Homo sapiens Plakophilin-2 (PKP2) (entries 1 to 217 of 652)

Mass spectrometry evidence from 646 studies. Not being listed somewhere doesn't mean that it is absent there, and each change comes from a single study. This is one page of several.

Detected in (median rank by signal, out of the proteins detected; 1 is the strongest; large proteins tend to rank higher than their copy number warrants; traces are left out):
- colon goblet cells; no. 200 of 6800 (1 study)
- heart left ventricle; no. 180 of 3100 (5 studies, 110 to 300)
- iPSC-derived cardiac cells; no. 260 of 6800 (1 study)
- iPSC-derived cardioids; no. 230 of 4600 (1 study)
- stem cell-derived cardiomyocyte aggregates; no. 210 of 4000 (1 study)
- LS180 cells; no. 390 of 11000 (1 study)
- myocardium; no. 200 of 2800 (1 study)
- left atrial appendage; no. 180 of 2200 (1 study)
- interventricular septum; no. 280 of 5400 (1 study)
- left ventricle; no. 300 of 5000 (5 studies, 160 to 400)
- enteroids; no. 390 of 6300 (1 study)
- heart; no. 240 of 2400 (6 studies, 130 to 640)
- LS1034 cells; no. 450 of 7900 (1 study)
- right atrium; no. 370 of 5200 (2 studies, 280 to 450)
- cardiac organoids; no. 370 of 5200 (2 studies, 290 to 460)
- Caco-2 cells; no. 380 of 5200 (5 studies, 91 to 480)
- N/TERT-1 keratinocytes; no. 440 of 6900 (1 study)
- transplanted colon organoids; no. 370 of 4700 (1 study)
- iPSC-derived cardiomyocytes; no. 370 of 4600 (8 studies, middle half 180 to 720)
- colorectal adenoma; no. 410 of 5200 (2 studies, 360 to 470)
- JJN-3 cells; no. 530 of 8400 (1 study)
- Caco-2 cells (Homo sapiens with Severe acute respiratory syndrome coronavirus 2); no. 410 of 5100 (4 studies, 280 to 490)
- NCI-H1568 cells; no. 500 of 7200 (1 study)
- embryo; no. 210 of 1200 (1 study)
- SU.86.86 cells; no. 550 of 7900 (1 study)
- prostate cancer organoids; no. 530 of 7100 (1 study)
- SNU-C5 cells (Homo sapiens with Escherichia coli); no. 610 of 9100 (1 study)
- KM12L4a cells; no. 530 of 5600 (1 study)
- GP2d cells; no. 560 of 6200 (1 study)
- chorionic villi; no. 280 of 1500 (1 study)
- left atrium; no. 520 of 5300 (1 study)
- trophoblast stem cells; no. 520 of 5200 (2 studies, 100 to 940)
- left ventricle myocardium; no. 370 of 2700 (3 studies, 360 to 1400)
- HaCaT cells (Homo sapiens with Human alphaherpesvirus 1); no. 580 of 5800 (1 study)
- SNU-C5 cells; no. 700 of 8000 (1 study)
- tumor; no. 650 of 6200 (1 study)
- gastric cancer cell lines; no. 730 of 7500 (1 study)
- urothelial cells (Homo sapiens with BK polyomavirus); no. 780 of 7500 (1 study)
- Panc 10.05 cells; no. 660 of 5500 (1 study)
- nasal mucosa; no. 570 of 4000 (1 study)
- placental villi; no. 520 of 3200 (1 study)
- maternal-fetal contact region; no. 330 of 1200 (1 study)
- colorectal cancer organoids; no. 740 of 6200 (3 studies, 290 to 1800)
- urothelial cells; no. 820 of 7500 (1 study)
- ascending colon; no. 450 of 2300 (1 study)
- BT-20 cells; no. 860 of 8100 (1 study)
- small intestine epithelium; no. 290 of 890 (1 study)
- COR-L24 cells; no. 920 of 8500 (1 study)
- Calu-3 cells (Homo sapiens with Severe acute respiratory syndrome coronavirus 2); no. 870 of 7400 (4 studies, 540 to 1700)
- SW1463 cells; no. 940 of 8600 (1 study)
- OVCAR-3 cells; no. 890 of 7300 (3 studies, 880 to 2200)
- right atrial appendage; no. 660 of 3900 (1 study)
- bronchial epithelial cells (Homo sapiens with Severe acute respiratory syndrome coronavirus 2); no. 770 of 5400 (1 study)
- KYSE-270 cells; no. 960 of 8300 (1 study)
- SCaBER cells; no. 780 of 5400 (1 study)
- LS174T cells; no. 740 of 4700 (2 studies, 570 to 910)
- colon mucosa; no. 660 of 3700 (4 studies, 480 to 1000)
- cardiac microtissue; no. 630 of 3300 (1 study)
- colon organoids; no. 640 of 3300 (3 studies, 430 to 1000)
- liver spheroids; no. 680 of 3700 (2 studies, 610 to 750)
- HaCaT cells; no. 780 of 4900 (6 studies, 570 to 2000)
- induced hepatocytes; no. 860 of 5900 (1 study)
- amnion; no. 520 of 2100 (1 study)
- placental villi (Homo sapiens with Zika virus); no. 640 of 3200 (1 study)
- H226 cells; no. 640 of 3100 (1 study)
- intestinal epithelial cell monolayers; no. 840 of 5500 (1 study)
- ovarian carcinoma; no. 760 of 4400 (1 study)
- bronchial epithelial cells (Homo sapiens with Severe acute respiratory syndrome-related coronavirus); no. 850 of 5400 (1 study)
- low-grade serous ovarian carcinoma cell lines; no. 860 of 5500 (1 study)
- KM12 cells; no. 870 of 5500 (2 studies, 820 to 920)
- intestinal organoid monolayers (Homo sapiens with microbial community); no. 940 of 6300 (1 study)
- Calu-3 cells; no. 1000 of 7400 (2 studies, 390 to 1700)
- MKN45 cells; no. 600 of 2400 (1 study)
- HPAF-II cells; no. 640 of 2700 (3 studies, 590 to 900)
- iPSC-derived retinal pigment epithelium; no. 1100 of 7600 (1 study)
- NCI-H292 cells; no. 960 of 6000 (1 study)
- craniopharyngioma; no. 760 of 3600 (1 study)
- SW1990 cells; no. 1100 of 7000 (1 study)
- proximal colon; no. 500 of 1600 (1 study)
- OPM-2 cells; no. 1200 of 8100 (1 study)
- intestine; no. 640 of 2400 (2 studies, 300 to 980)
- distal colon; no. 540 of 1600 (1 study)
- A431 cells; no. 1200 of 7900 (3 studies, 820 to 1500)
- VM-Cub-1 cells; no. 690 of 2400 (1 study)
- HSC-6 cells; no. 800 of 3200 (1 study)
- DLD-1 cells; no. 870 of 3800 (9 studies, middle half 830 to 1300)
- MCF10A cells; no. 1100 of 6000 (8 studies, middle half 700 to 1500)
- luminal progenitor cells; no. 1100 of 5800 (1 study)
- skin tumor; no. 1200 of 6500 (1 study)
- metastatic pancreatic ductal adenocarcinoma tumor; no. 1200 of 7000 (1 study)
- NCM460 cells; no. 540 of 1300 (1 study)
- hTERT RPE-1 cells; no. 1200 of 7100 (3 studies, 1000 to 4400)
- pancreas; no. 1100 of 5400 (4 studies, 690 to 2600)
- SCC13 cells; no. 1000 of 4400 (1 study)
- colon; no. 1000 of 4300 (9 studies, middle half 680 to 1100)
- jejunal enteroids; no. 1300 of 6700 (1 study)
- iris; no. 820 of 2800 (1 study)
- ileum; no. 940 of 3500 (1 study)
- MKN cells; no. 750 of 2200 (1 study)
- Huh7 cells (Homo sapiens with Severe acute respiratory syndrome coronavirus 2); no. 1200 of 5900 (2 studies, 320 to 2100)
- ileal surface epithelium; no. 520 of 1100 (1 study)
- hCMEC/D3 cells; no. 1200 of 5500 (2 studies, 970 to 1400)
- pancreatic tumor; no. 1500 of 8200 (2 studies, 1000 to 1900)
- Ishikawa cells; no. 1200 of 5400 (2 studies, 1100 to 1300)
- PL45 cells; no. 820 of 2500 (1 study)
- bronchial epithelial cells; no. 1000 of 3700 (3 studies, 770 to 1200)
- terminal ileum; no. 650 of 1500 (1 study)
- KMS-34 cells; no. 1200 of 4700 (1 study)
- A431/CCKBR cells; no. 1000 of 3500 (1 study)
- ovarian tumor; no. 1500 of 7300 (3 studies, 870 to 2000)
- AsPC-1 cells; no. 1200 of 4600 (2 studies, 830 to 1500)
- KM12SM cells; no. 1400 of 6700 (1 study)
- placenta barrier model; no. 1500 of 7000 (1 study)
- colorectal tumor; no. 1100 of 4000 (5 studies, 260 to 1900)
- liver metastasis; no. 1500 of 7000 (1 study)
- KM12C cells; no. 1400 of 6800 (1 study)
- hepatocytes; no. 1100 of 3500 (7 studies, 680 to 1500)
- hESC-derived organoids; no. 1500 of 7200 (1 study)
- cultured breast cell line; no. 1500 of 6900 (1 study)
- EGI-1 cells; no. 1400 of 5800 (1 study)
- pancreatic tumor epithelium; no. 1000 of 3200 (1 study)
- iPSC-derived podocytes; no. 1100 of 3400 (1 study)
- stem cell-derived islets; no. 1300 of 4700 (1 study)
- retinal pigment epithelium; no. 1600 of 7100 (1 study)
- HPAC cells; no. 920 of 2400 (3 studies, 790 to 1200)
- meninges; no. 1100 of 3100 (1 study)
- Flp-In T-REx 293 cells; no. 1700 of 8300 (1 study)
- PEO1 cells; no. 1500 of 6300 (1 study)
- pancreatic duct-like organoids; no. 1400 of 5200 (2 studies, 980 to 1800)
- endometrial organoids; no. 640 of 1100 (1 study)
- RT-112 cells; no. 1000 of 2600 (1 study)
- OE33 cells; no. 1300 of 4600 (2 studies, 820 to 1900)
- meningioma; no. 790 of 1600 (2 studies, 160 to 1400)
- Huh7 cells (Homo sapiens with SARS coronavirus); no. 1600 of 6500 (1 study)
- kidney tubules; no. 1400 of 5000 (1 study)
- Huh7 cells; no. 1700 of 7300 (10 studies, middle half 1400 to 2000)
- embryoid bodies; no. 1700 of 7200 (1 study)
- SW480 and SW620 cells; no. 1200 of 3700 (1 study)
- nasal epithelium ALI culture; no. 1300 of 4300 (1 study)
- exocrine pancreas; no. 1500 of 5800 (2 studies, 1300 to 1800)
- nasal epithelium ALI culture (Homo sapiens with Severe acute respiratory syndrome coronavirus 2); no. 1300 of 4300 (1 study)
- tonsil; no. 1400 of 5000 (1 study)
- choroid plexus organoids; no. 1600 of 6300 (1 study)
- Capan-2 cells; no. 1000 of 2400 (3 studies, 540 to 1300)
- OKF6/TERT1 cells; no. 1300 of 4100 (1 study)
- organotypic epidermis; no. 1700 of 6700 (1 study)
- MM.1S cells; no. 1500 of 5400 (7 studies, 480 to 2500)
- NCI-H929 cells; no. 1900 of 8500 (1 study)
- ARPE-19 cells; no. 1700 of 6600 (2 studies, 1200 to 2300)
- SW480 cells; no. 1800 of 6700 (8 studies, middle half 1200 to 2100)
- 1411H cells; no. 1000 of 2100 (1 study)
- jejunal mucosa; no. 1800 of 6400 (1 study)
- patient-derived tumoroids; no. 1800 of 6600 (1 study)
- iPSC-derived midbrain progenitor cells; no. 1800 of 6700 (1 study)
- esophagus; no. 1700 of 5800 (3 studies, 1200 to 1800)
- KURAMOCHI cells; no. 1600 of 5100 (1 study)
- endometrium; no. 1400 of 4000 (1 study)
- ABC-1 cells; no. 1300 of 3300 (1 study)
- breast cell lines; no. 1100 of 2300 (1 study)
- trophectoderm-like cells; no. 2100 of 8600 (1 study)
- kidney organoids; no. 1500 of 4200 (1 study)
- HT-29 cells; no. 2000 of 7100 (6 studies, 430 to 3500)
- HBEC3-KT cells; no. 1600 of 4600 (1 study)
- PNT1A cells; no. 1700 of 5300 (1 study)
- SW620 cells; no. 1900 of 6500 (5 studies, 950 to 2400)
- RERF-LC-KJ cells; no. 1400 of 3300 (1 study)
- BxPC-3 cells; no. 1400 of 3300 (3 studies, 1300 to 1400)
- Hs 766T cells; no. 1200 of 2700 (1 study)
- pancreatic stroma; no. 1700 of 5300 (1 study)
- ChiPS4 cells; no. 1500 of 3900 (1 study)
- HPDE cells; no. 1200 of 2500 (1 study)
- prostate tumor orthograft (Homo sapiens with Mus musculus); no. 1300 of 3000 (1 study)
- T-REx-293 cells; no. 2100 of 7100 (2 studies, 1500 to 2600)
- SW48 cells; no. 1400 of 3400 (1 study)
- EBC-1 cells; no. 2100 of 7100 (1 study)
- SCC-25 cells; no. 1400 of 3300 (1 study)
- HepG2 cells; no. 2000 of 6400 (18 studies, middle half 1200 to 2200)
- MDA-MB-468 cells; no. 1900 of 6200 (4 studies, 1200 to 2900)
- pancreatic islets; no. 1700 of 4700 (3 studies, 790 to 2400)
- N/TERT keratinocytes; no. 1700 of 4700 (1 study)
- HBLAK cells; no. 1200 of 2400 (1 study)
- esophageal epithelium; no. 1200 of 2500 (1 study)
- jejunal enterocytes; no. 2000 of 6200 (1 study)
- hepatocyte spheroids; no. 1400 of 3200 (3 studies, 1200 to 1400)
- NT2-D1 cells; no. 1800 of 5000 (1 study)
- MO3.13 cells; no. 1100 of 1700 (1 study)
- AGS cells; no. 1800 of 5300 (3 studies, 1300 to 4100)
- cultured cancer cells; no. 2400 of 8300 (1 study)
- pericytes; no. 2100 of 6500 (1 study)
- skin organoid epidermis; no. 2200 of 7100 (1 study)
- low-grade serous ovarian cancer cells; no. 1500 of 3400 (1 study)
- 293T cells; no. 2300 of 7600 (1 study)
- lentoid bodies; no. 2400 of 8700 (1 study)
- SCC61 cells; no. 1500 of 3300 (1 study)
- MKL-1 cells (Homo sapiens with Merkel cell polyomavirus); no. 1700 of 3900 (1 study)
- kidney tubulointerstitium; no. 2200 of 6800 (1 study)
- 293T cells (Homo sapiens with Severe acute respiratory syndrome coronavirus 2); no. 2300 of 7600 (1 study)
- pancreatic ductal adenocarcinoma xenograft (Homo sapiens with Mus musculus); no. 1400 of 2800 (1 study)
- rectal cancer; no. 1700 of 4000 (1 study)
- iPSC-derived myoblasts; no. 2000 of 5700 (1 study)
- prostate cancer cells; no. 2500 of 8400 (2 studies, 750 to 4200)
- mitral valve; no. 1500 of 3000 (1 study)
- CA1 region of hippocampus; no. 2000 of 5300 (1 study)
- ACHN cells; no. 1600 of 3400 (1 study)
- pericytes (Homo sapiens with Human immunodeficiency virus 1 with Severe acute respiratory syndrome coronavirus 2); no. 2300 of 6500 (1 study)
- HCCLM3 cells; no. 2100 of 5800 (1 study)
- A549 cells (Homo sapiens with Influenza A virus); no. 2600 of 8800 (2 studies, 1300 to 4000)
- Huh7 cells (Homo sapiens with MERS coronavirus); no. 2300 of 6900 (1 study)
- pericytes (Homo sapiens with Severe acute respiratory syndrome coronavirus 2); no. 2300 of 6500 (1 study)
- HCT116 cells; no. 2200 of 6000 (23 studies, middle half 1700 to 2600)
- 1321N1 cells; no. 3000 of 11000 (1 study)
- HepAD38 cells; no. 1900 of 4400 (1 study)
- platelets; no. 1600 of 3100 (1 study)
- CFPAC-1 cells; no. 1400 of 2300 (1 study)
- keratinocytes; no. 1900 of 4100 (6 studies, 860 to 2400)
- liver; no. 2000 of 4800 (18 studies, middle half 1300 to 2300)
- right ventricle myocardium; no. 1500 of 2600 (1 study)